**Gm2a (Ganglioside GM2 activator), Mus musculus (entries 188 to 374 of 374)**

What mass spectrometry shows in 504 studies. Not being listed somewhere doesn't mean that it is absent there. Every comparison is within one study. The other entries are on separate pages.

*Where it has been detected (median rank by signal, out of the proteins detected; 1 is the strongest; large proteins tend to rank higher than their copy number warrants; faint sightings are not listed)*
pluripotent stem cells [rank 3400 of 7000 (1 study)]
hippocampus [rank 3300 of 6600 (9 studies, middle half 2000 to 3800)]
pancreas [rank 3600 of 7400 (2 studies, 3100 to 4000)]
brain [rank 3200 of 5900 (20 studies, middle half 2400 to 3500)]
circle of Willis [rank 2600 of 4000 (1 study)]
stomach [rank 3600 of 7700 (3 studies, 870 to 4100)]
activated B cells [rank 3700 of 7800 (2 studies, 3400 to 4000)]
hepatoma cells [rank 4000 of 8600 (1 study)]
hypothalamus [rank 3100 of 5200 (2 studies, 1700 to 4500)]
gastric epithelial cells [rank 2900 of 4400 (1 study)]
primary neurons [rank 4200 of 9200 (1 study)]
bone marrow inflammatory monocytes [rank 3600 of 6700 (1 study)]
N9 microglia [rank 3600 of 6300 (1 study)]
MIN6 cells [rank 4100 of 8300 (1 study)]
colon (Mus musculus with Citrobacter rodentium) [rank 3100 of 4700 (1 study)]
brain endothelial cells [rank 3400 of 5500 (3 studies, 1600 to 4300)]
thalamus [rank 4300 of 8800 (1 study)]
blood myeloid cells [rank 3600 of 6000 (1 study)]
right ventricle [rank 3200 of 4900 (1 study)]
iKras PDAC cells [rank 3300 of 5100 (1 study)]
lung tumor [rank 3500 of 5500 (1 study)]
colon epithelium (Mus musculus with Citrobacter rodentium) [rank 3900 of 6300 (1 study)]
distal colon [rank 3800 of 6000 (1 study)]
striatum [rank 4200 of 7200 (2 studies, 3900 to 4500)]
thoracic aorta [rank 4500 of 7900 (1 study)]
large intestine [rank 4400 of 7300 (1 study)]
heart [rank 4200 of 6000 (1 study)]
ileum [rank 4200 of 6100 (1 study)]
intestinal epithelial cells [rank 4700 of 7300 (1 study)]
embryo head [rank 5000 of 7400 (1 study)]

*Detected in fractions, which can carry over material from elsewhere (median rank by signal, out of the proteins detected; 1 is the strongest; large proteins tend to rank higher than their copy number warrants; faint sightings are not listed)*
splenic dendritic cells, intracellular compartment [rank 56 of 1500 (1 study)]
bone marrow-derived dendritic cells, phagosomes [rank 94 of 2300 (1 study)]
bone marrow, membranes [rank 260 of 8500 (1 study)]
cortical cultures, culture medium [rank 160 of 2500 (1 study)]
astrocytes, culture medium [rank 200 of 3400 (1 study)]
gonadal white adipocytes, culture medium [rank 320 of 6900 (1 study)]
bone marrow, cytoplasm [rank 340 of 7300 (1 study)]
cancer-associated fibroblasts, culture medium [rank 270 of 3400 (1 study)]
Tm1 cells, culture medium [rank 160 of 940 (1 study)]
Melan-a cells, culture medium [rank 150 of 850 (1 study)]
kidney, mitochondria [rank 220 of 1600 (1 study)]
cortical cultures, culture medium (Mus musculus with Human alphaherpesvirus 1) [rank 290 of 2600 (1 study)]
primary hepatocytes, culture medium [rank 340 of 2900 (1 study)]
blood serum, VLDL [rank 210 of 960 (1 study)]
brown adipocytes, mitochondria [rank 390 of 3200 (1 study)]
brown adipose tissue, mitochondria [rank 310 of 1500 (1 study)]
liver, mitochondria [rank 480 of 2700 (1 study)]
8661 pancreatic cancer cells, culture medium [rank 590 of 2600 (1 study)]
cortical neurons, membranes [rank 570 of 2100 (1 study)]
cortical neuron soma, soma [rank 1000 of 5800 (1 study)]
bone marrow neutrophils, neutrophil extracellular traps [rank 990 of 4600 (1 study)]
T-cell blasts, exosomes [rank 870 of 3100 (1 study)]
kidney, nuclear extract [rank 1400 of 7200 (1 study)]

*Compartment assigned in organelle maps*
lysosome [E14TG2a cells]

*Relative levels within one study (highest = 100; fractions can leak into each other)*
blastocyst 100, morula 14
kidney 100, lung 23, spleen 20, thymus 15
blastocyst 100, morula 38, 8-cell embryo 22, 4-cell embryo 10, down to late 2-cell embryo 2
tendon 100, skeletal muscle 51, muscle-tendon junction 26
cultured microglia 100, BV-2 cells 45, microglia 23
kidney 100, liver 21, brain 13
kidney 100, liver 15, gonadal adipose tissue 14, subcutaneous white adipose tissue 12, down to large intestine 2
paw skin 100, sciatic nerve 52, dorsal root ganglion 33, dorsal spinal cord 18
fractions of 4T1 cells: motile vesicles 100, 2800 g pellet 11, blebbisomes 10, large extracellular vesicles 5, down to small extracellular vesicles 3

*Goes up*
8-cell embryo vs 4-cell embryo [mouse oocytes and preimplantation embryos]: 2.1-fold (n=3)
trametinib plus nintedanib (3 days) vs untreated [secreted proteins in concentrated culture supernatant of mouse 9091 pancreatic cancer cells]: 1.8-fold (n=3)
trametinib plus nintedanib (7 days) vs untreated [secreted proteins in concentrated culture supernatant of mouse 9091 pancreatic cancer cells]: 2.4-fold (n=3)
high-fat diet vs normal chow diet [aorta arch of adult male Ldlr-/- mice]: 4.7-fold (n=5)
TLR9 ligand added vs none, in Rock1 knockout B cells stimulated with anti-IgM and anti-CD40 [splenic CD23+ B cells from mice, purified and stimulated in vitro]: 1.6-fold (n=4)
anti-CD40 (40 h) vs naive [B cells purified from lymph nodes of adult C57BL/6 mice]: 1.7-fold (n=3)
anti-IgM (40 h) vs naive [B cells purified from lymph nodes of adult C57BL/6 mice]: 2.3-fold (n=3)
anti-IgM + anti-CD40 (40 h) vs naive [B cells purified from lymph nodes of adult C57BL/6 mice]: 1.7-fold (n=3)
anti-IgM + anti-CD40 + IL-4 (40 h) vs naive [B cells purified from lymph nodes of adult C57BL/6 mice]: 1.8-fold (n=3)
anti-IgM + IL-4 (40 h) vs naive [B cells purified from lymph nodes of adult C57BL/6 mice]: 1.9-fold (n=3)
blastocyst vs full-grown oocyte [blastocysts from C57BL/6J female x PWK/PhJ male mice, cultured in vitro from 8-cell embryos vs full-grown oocytes of C57BL/6J female mice]: quantified only in Blastocyst (n=2)
Zbed6 knockout vs wild type [C2C12 mouse myoblast cells]: 9.9-fold
insulin (10 nM, 6 h) vs untreated [conditioned serum-free medium of differentiated C2C12 myotubes]: 2.1-fold (n=5)
CpG ODN 1668 vs vehicle control [CD8+ T cells from mouse spleen expanded ex vivo]: 2.3-fold (n=5)
CYLD-deficient vs wild-type, day 3 of reprogramming [mouse embryonic fibroblasts and early iPSC colonies during reprogramming with Yamanaka factors]: 1.8-fold (n=3)
day 3 vs day 0 of reprogramming, wild-type [mouse embryonic fibroblasts and early iPSC colonies during reprogramming with Yamanaka factors]: 2.7-fold (n=3)
day 3 vs day 0 of reprogramming, CYLD-deficient [mouse embryonic fibroblasts and early iPSC colonies during reprogramming with Yamanaka factors]: 2.9-fold (n=3)
Yamanaka factor induction (i4F-NES) vs control [cortex of E15.5 mouse embryos]: 3.2-fold (n=4)
PD0325901 only (CHIR99021 withdrawn) for 3 days vs 2iL [mouse E14Tg2a embryonic stem cells]: 1.5-fold (n=3)
high-fat diet-induced obesity vs chow-fed control [inguinal white adipose tissue of adult male C57BL/6J mice]: 2.2-fold (n=5)
AEP knockout vs wild type [kidney lysosomal fractions of mice]: 3.1-fold (n=3)
late 2-cell embryo vs late 1-cell embryo [mouse oocytes and preimplantation embryos]: quantified only in late 2-cell (n=3)
K6W-Ub transgenic vs wild type, at postnatal day 1 [whole lenses of postnatal day 1 C57BL/6J mice]: 1.5-fold (n=3)
AML1-ETO-driven vs MLL-AF9-driven leukemia [leukemia stem cell-enriched GFP+Kit+ bone marrow cells from mice transplanted with LSK cells transduced with an oncogene]: 2.9-fold (n=4)
DEN-induced tumor vs nontumor tissue of DEN-treated mice [mitochondria isolated from liver of adult C3H/HeJ mice]: 2-fold (n=9)
CGI-58 ASO vs control ASO, both on CDAHFD [liver of mice fed a choline-deficient, L-amino acid-defined, high-fat diet]: 2.2-fold (n=6)
p62 T352A knock-in vs p62 wild type, both with hepatocyte Atg7 knockout [cytoplasmic fraction of livers from 3-month-old C57BL/6 mice]: 1.9-fold
Nedd4-2 conditional knockout vs control, both on vehicle food [lungs of adult mice with doxycycline-inducible Nedd4-2 deletion in lung epithelial cells and littermate controls]: 1.7-fold (n=8)
450 mOsm/l medium vs 350 mOsm/l control, both at 37 °C [quiescent primary lung fibroblasts from mice, grown to confluence in culture]: 1.5-fold (n=2)
32 °C vs 37 °C, both in 350 mOsm/l medium [quiescent primary lung fibroblasts from mice, grown to confluence in culture]: 1.9-fold (n=2)
DNP stimulation vs unstimulated [secreted proteins from cultured mouse mast cells]: 11-fold (n=3)
osmotic stress (sucrose 450 mosm/L, 24 h) vs control medium, both mock transfected [mouse embryonic fibroblast (MEF) cells]: 1.6-fold (n=5)
osmotic stress (sucrose 450 mosm/L, 24 h) vs control medium, both Bpgm knockdown [mouse embryonic fibroblast (MEF) cells]: 1.9-fold (n=5)
APP NL-G-F knock-in vs wild type, 12 months old [CD11b-positive microglia isolated from cerebrum of mice]: 1.5-fold (n=3)
Cln3Δex7/8 homozygous vs control, at 12 months of age [acutely isolated (CD11b MACS) microglia from mice]: 2.2-fold (n=4)
beta-cell Vps41 knockout vs floxed control [pancreatic islets of female mice]: 2.4-fold (n=3)
Pkp2 conditional knockout vs control [right ventricle of mice]: 1.7-fold (n=5)
p300/CBP double knockout (day 5) vs wild type [tibialis anterior skeletal muscle of adult mice]: 1.3-fold (n=3)
imiquimod with vehicle gel vs vehicle gel only [back skin of adult mice]: 2.1-fold (n=6)
zygotene vs leptotene spermatocytes [sorted male germ cells from mouse testis]: 1.7-fold (n=3)
early pachytene vs zygotene spermatocytes [sorted male germ cells from mouse testis]: 1.7-fold (n=3)
4 weeks vs 1 week of age [spleen of C57BL/6J mice]: 2.4-fold (n=10)
cold (5 °C) vs thermoneutral (30 °C), 3 weeks [subcutaneous white adipose tissue of male C57BL/6J mice]: 1.5-fold (n=5)
smooth muscle-specific LRP1 knockout vs wild type [superior mesenteric artery of 14-week-old mice]: quantified only in LRP1 knockout (n=4)
human aromatase overexpression (AROM+) vs wild type [testis of 11-month-old male mice]: 1.7-fold (n=3)
Mov10l1 conditional knockout vs littermate control [testes of adult mice]: 1.8-fold (n=5)

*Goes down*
FOXO inhibitor vs none, both under mTOR inhibitor for 5 days [single pre-implantation mouse embryos]: 1.5-fold (n=4)
Compound 27 Elovl1 inhibitor (7 days) vs vehicle [membrane fraction of bone marrow cells from INR leukemic mice co-cultured with bone marrow endothelial cells]: 1.9-fold (n=3)
LPS (10 ng/ml, 24 h) vs untreated [bone marrow-derived macrophages differentiated in vitro with M-CSF from C57BL/6J mice]: 1.6-fold (n=4)
4 weeks vs 1 week of age [brain of C57BL/6J mice]: 1.8-fold (n=9)
LPS (48 h) vs unchallenged, wild type mice [bronchoalveolar lavage fluid of mice]: 3.8-fold
LPS (48 h) vs unchallenged, mannose receptor knockout mice [bronchoalveolar lavage fluid of mice]: 4.3-fold
high-fat diet vs normal chow diet [interscapular brown adipose tissue of mice]: 1.6-fold (n=4)
CD3/CD28 activation for 24 h vs non-stimulated, empty vector [primary CD4+ T cells from mice transduced with an empty vector]: 1.9-fold (n=4)
CD3/CD28 activation for 48 h vs non-stimulated, empty vector [primary CD4+ T cells from mice transduced with an empty vector]: 3.4-fold (n=4)
CD3/CD28 stimulation for 48 h vs not stimulated, Foxk1 knockout [CD8+ T cells from wild-type mice]: 4.2-fold (n=4)
wild-type C. rodentium-attached cells (6 dpi) vs uninfected [EpCAM+ colonic epithelial cells sorted from distal colon of C57BL/6 mice]: 2.3-fold (n=3)
CRM12 C. rodentium-attached cells (6 dpi) vs uninfected [EpCAM+ colonic epithelial cells sorted from distal colon of C57BL/6 mice]: 1.5-fold (n=3)
Usp30 knockout vs wild type, IL-2 maintained [in vitro activated cytotoxic T lymphocytes from mouse, maintained in IL-2]: 1.9-fold (n=4)
Usp30 knockout vs wild type, both restimulated with anti-CD3 for 4.5 h [in vitro activated cytotoxic T lymphocytes from mouse, maintained in IL-2]: 1.5-fold (n=4)
Usp30 knockout vs wild type, both restimulated with anti-CD3 for 4.5 h plus cycloheximide [in vitro activated cytotoxic T lymphocytes from mouse, maintained in IL-2]: 1.8-fold (n=4)
Ube2d3 knockdown vs control shRNA, both after 3 h telomere uncapping at 37 °C [TRF2ts Trf2-/-;p53-/- mouse embryonic fibroblasts]: 1.5-fold (n=3)
CLPP siRNA vs control, both treated with 1.5 mM IMT for 48 h [mouse embryonic fibroblasts]: 1.9-fold (n=4)
24 h of epiblast-like cell induction vs untreated [mouse embryonic stem cells (E14TG2a) differentiated towards epiblast-like cells]: 1.6-fold (n=4)
48 h of epiblast-like cell induction vs untreated [mouse embryonic stem cells (E14TG2a) differentiated towards epiblast-like cells]: 4.2-fold (n=4)
72 h of epiblast-like cell induction vs untreated [mouse embryonic stem cells (E14TG2a) differentiated towards epiblast-like cells]: 4.5-fold (n=4)
2iL to serum/LIF for 1 day vs 2iL [mouse E14Tg2a embryonic stem cells]: 2.7-fold (n=3)
NOD vs B6 strain background [mouse embryonic stem cell lines cultured in 2i medium without feeders]: 1.7-fold (n=9)
120 h vs 0 h [mouse embryonic stem cell-derived gastruloids]: 1.5-fold (n=3)
Borcs7 knockout vs vector control [Hoxb8-derived mouse macrophages]: 1.6-fold (n=8)
LPS (24 h) vs untreated, in wild type cells [immortalized adult-derived mouse microglial (IMG) cells]: 2.3-fold (n=3)
LPS (24 h) vs untreated, in Kdm5b knockout cells [immortalized adult-derived mouse microglial (IMG) cells]: 2.3-fold (n=3)
LPS (24 h) vs untreated [immortalized mouse macrophages (wild type)]: 1.7-fold (n=3)
LPS (6 h) vs untreated, in MARCKS knockout cells [immortalized mouse macrophages with CRISPR MARCKS knockout]: 1.8-fold (n=3)
LPS (24 h) vs untreated, in MARCKS knockout cells [immortalized mouse macrophages with CRISPR MARCKS knockout]: 1.6-fold (n=3)
wild-type Citrobacter rodentium infection vs uninfected [intestinal epithelial cells isolated from the colon of mice]: 1.9-fold (n=2)
differentiated enterocyte-like state (Wnt inhibition with IWP-2) vs crypt-like state (Wnt stimulation with CHIR99021) [mini-gut organoids grown from mouse Lgr5+ intestinal stem cells in Matrigel]: 2.4-fold (n=3)
differentiated (Wnt inhibition, IWP-2) vs crypt-like (Wnt stimulation, CHIR99021) [mini-gut organoids grown in Matrigel from mouse Lgr5+ intestinal stem cells]: 2.4-fold (n=3)
unilateral ureteral obstruction vs sham operation [kidney of adult mice]: 2.4-fold (n=5)
IMT vs vehicle, both on a high-fat diet [liver tissue of adult male C57BL/6N mice on a high-fat diet]: 1.7-fold (n=3)
high-fat diet vs chow diet, both vehicle-treated [liver tissue of adult male C57BL/6N mice on a high-fat diet vs liver tissue of adult male C57BL/6N mice on a chow diet]: 2.1-fold (n=3)
IMT vs vehicle, both on a high-fat diet [ultrapure mitochondria isolated from liver of adult male C57BL/6N mice on a high-fat diet]: 1.8-fold (n=3)
C26 tumour-bearing cachexia vs PBS control, both vehicle-treated [liver of adult male CD2F1 mice]: 1.6-fold (n=4)
high-fat diet vs low-fat diet [liver of mice]: 2-fold (n=5)
low arginine vs normal arginine medium, both with DMSO [mouse MBEC4 brain microvascular endothelial cells]: 2.2-fold (n=3)
low arginine vs normal arginine medium, both with GCN2iB [mouse MBEC4 brain microvascular endothelial cells]: 2.2-fold (n=3)
Ndufs4 knockout vs non-targeting control [allograft tumors of mouse melanoma cells grown in C57BL/6 mice]: 1.4-fold (n=4)
CpG vs mock [MutuDC dendritic cell line from mouse]: 2.2-fold (n=3)
bafilomycin A1 vs mock [MutuDC dendritic cell line from mouse]: 1.6-fold (n=3)
24 h activation with anti-CD3/CD28 vs resting, young mice [naive CD4+ T cells purified from spleens of mice]: 1.8-fold (n=3)
BB94 vs DMSO [conditioned medium of cultured pancreatic cancer cells derived from KPCP mouse tumors]: 1.5-fold (n=3)
repeated LPS stimulation (LPS-tolerant) vs untreated [serum-free culture medium (secretome) of mouse RAW264.7 macrophages]: 4.9-fold (n=4)
repeated LPS stimulation (LPS-tolerant) vs single LPS stimulation [serum-free culture medium (secretome) of mouse RAW264.7 macrophages]: 4.1-fold (n=4)
old vs young [back skin of mice]: 1.4-fold (n=4)

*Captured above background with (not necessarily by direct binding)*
LysoTag lysosome IP vs mock IP, wild-type VPS35 [anti-HA pull-downs from immortalized mouse embryonic fibroblasts]: 41-fold (n=6)
LysoTag lysosome IP vs mock IP, VPS35 D620N [anti-HA pull-downs from immortalized mouse embryonic fibroblasts]: 62-fold (n=6)
LysoTag lysosome IP vs mock IP [anti-HA pull-downs from homozygous VPS35 D620N knock-in mouse embryonic fibroblasts]: 17-fold (n=6)
TMEM192-3xHA Lyso-IP vs TMEM192-2xFlag control IP [lysosomal immunoprecipitates from doxycycline-inducible Cas9 mouse embryonic fibroblasts expressing TMEM192 tags]: 4-fold (n=4)
LysoTag (L+) lysosome IP vs control (L-) IP [lysosome immunoprecipitates from liver of adult mice]: 270-fold (n=3)

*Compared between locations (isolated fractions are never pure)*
MoVes vs small EVs [extracellular vesicles from mouse 4T1 breast cancer cells]: 44-fold higher (n=3)
MoVes vs large EVs [extracellular vesicles from mouse 4T1 breast cancer cells]: 18-fold higher (n=3)
GFP-positive interneurons vs GFP-negative cells, both from sham mice [Mus musculus]: 1.9-fold higher (n=6)
cTECs vs mTECs [Mus musculus]: 1.7-fold lower (n=3)
distal vs proximal colon epithelium [Mus musculus]: 2.1-fold higher (n=4)
dorsal spinal cord vs dorsal root ganglia [Mus musculus]: 1.8-fold lower (n=6)
kidney vs brain [Mus musculus]: 5.9-fold higher (n=2)
kidney vs brain [Mus musculus]: 7.7-fold higher (n=2)
kidney vs liver, ZT4 [Mus musculus nuclear extract]: 11-fold higher (n=3)
kidney vs liver, ZT7 [Mus musculus nuclear extract]: 11-fold higher (n=3)
kidney vs liver, ZT10 [Mus musculus nuclear extract]: 4.9-fold higher (n=3)
lobule layer 8 vs lobule layer 1 [hepatocytes sorted by CD73 and E-cadherin from mouse liver]: 4.4-fold higher (n=5)
liver vs brain [Mus musculus]: 1.6-fold higher (n=2)
lung vs kidney [Mus musculus]: 4.7-fold lower (n=3)
sorted mast cells vs total peritoneal exudate cells [Mus musculus]: 7.5-fold higher (n=6)
pDC vs cDC1 [Mus musculus]: 4.7-fold lower (n=4)
pDC vs cDC2 [Mus musculus]: 4.1-fold higher (n=4)
preCFU-E vs preMegE, both wild type [Mus musculus]: 2.1-fold lower (n=3)
TIS vs parental cell lysate [Mus musculus T-cell blasts]: 8.5-fold lower (n=3)
exosomes vs parental cell lysate [Mus musculus T-cell blasts]: 3.4-fold higher (n=3)
TIS vs parental cell lysate [Mus musculus T-cell blasts]: 3.8-fold higher (n=3)
exosomes vs parental cell lysate [Mus musculus T-cell blasts]: quantified only in CD8 T cells (n=3)
CD8+ vs CD4+ T-cell blast lysate [Mus musculus T-cell blasts]: 2.7-fold lower (n=3)
tendon vs muscle-tendon junction [soleus muscle of mice, dissected into parts]: 3.8-fold higher (n=4)
thymus vs spleen [Mus musculus]: 1.6-fold lower (n=3)